**PBANKA_1310800 (40S ribosomal protein S5, putative), Plasmodium berghei**

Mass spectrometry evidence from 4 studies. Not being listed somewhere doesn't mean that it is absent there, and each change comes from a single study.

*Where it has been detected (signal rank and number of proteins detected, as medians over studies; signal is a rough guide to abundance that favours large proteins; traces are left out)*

- zygotes [#140 of 1200 (1 study)]
- schizonts [#350 of 1800 (1 study)]
- salivary gland (Anopheles gambiae with Plasmodium berghei) [#1300 of 3000 (1 study)]

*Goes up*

- Plasmodium berghei infection vs uninfected [salivary glands of adult female Anopheles gambiae mosquitoes]: quantified only in P. berghei infected (n=3)

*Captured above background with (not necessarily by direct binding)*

- mCherry-PP1c pull-down vs wild-type control pull-down [anti-RFP pull-downs from Plasmodium berghei ANKA schizonts]: 2.2× (n=5)